# Adiponectin (ADIPOQ), Bos taurus

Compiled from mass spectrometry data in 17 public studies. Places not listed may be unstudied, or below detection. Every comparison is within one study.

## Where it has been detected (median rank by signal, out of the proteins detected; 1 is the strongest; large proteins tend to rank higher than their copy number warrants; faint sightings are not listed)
• blood serum [#28 of 400 (1 study)]
• blood plasma [#71 of 180 (1 study)]
• skeletal muscle [#360 of 940 (1 study)]
• longissimus thoracis muscle [#360 of 600 (1 study)]
• testis [#1200 of 4400 (1 study)]
• vitreous humor [#600 of 1200 (1 study)]
• myoblasts [#2000 of 4800 (1 study)]
• rumen epithelium [#1800 of 3000 (1 study)]
• anterior pituitary [#2200 of 3800 (1 study)]
• arcuate nucleus [#2700 of 4300 (1 study)]
• kidney [#3700 of 5200 (1 study)]

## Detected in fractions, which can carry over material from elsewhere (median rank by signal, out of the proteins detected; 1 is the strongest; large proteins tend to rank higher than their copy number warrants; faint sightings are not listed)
• fetal bovine serum, small extracellular vesicles [#36 of 800 (1 study)]
• blood serum, filter-retained particles [#86 of 1100 (1 study)]
• bone, guanidine HCl extract [#110 of 620 (1 study)]
• heart, mitochondria [#490 of 3500 (1 study)]
• uterine fluid, extracellular vesicles [#550 of 2100 (1 study)]

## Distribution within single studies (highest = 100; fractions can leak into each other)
• endometrium decellularized extracellular matrix 100, ovarian medulla decellularized extracellular matrix 98, oviduct decellularized extracellular matrix 76, ovarian cortex decellularized extracellular matrix 38

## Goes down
• heat inactivation after EV depletion vs no heat inactivation [small extracellular vesicles isolated by ultracentrifugation from foetal bovine serum]: 3.3× (n=3)
• heat inactivation after EV depletion vs heat inactivation before EV depletion [small extracellular vesicles isolated by ultracentrifugation from foetal bovine serum]: 3.2× (n=3)
• conventional differentiation medium vs undifferentiated myoblasts in myoblast medium [primary bovine myoblast lines derived from skeletal muscle and expanded in culture]: 1.4× (n=2)

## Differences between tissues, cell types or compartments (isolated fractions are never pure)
• ovarian cortex vs ovarian medulla [Bos taurus decellularized extracellular matrix]: 2.5× lower (n=10)